Title: Bacteroides thetaiotaomicron thiC (Phosphomethylpyrimidine synthase)

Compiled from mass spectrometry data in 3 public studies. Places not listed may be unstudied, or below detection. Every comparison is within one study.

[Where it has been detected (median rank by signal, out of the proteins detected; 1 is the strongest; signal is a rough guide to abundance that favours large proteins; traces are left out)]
- cultured cells | #700 of 1900 (2 studies, 650 to 760)
- cultured cells (Bacteroides thetaiotaomicron with Agathobacter rectalis) | #1000 of 2000 (1 study)

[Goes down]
- co-culture with Agathobacter rectalis vs mono-culture [Bacteroides thetaiotaomicron grown anaerobically in mGAM medium]: 2.2x (n=4)
- rokA (glucokinase) deletion vs wild type [whole cells of Bacteroides thetaiotaomicron VPI-5482]: quantified only in wild type (n=5)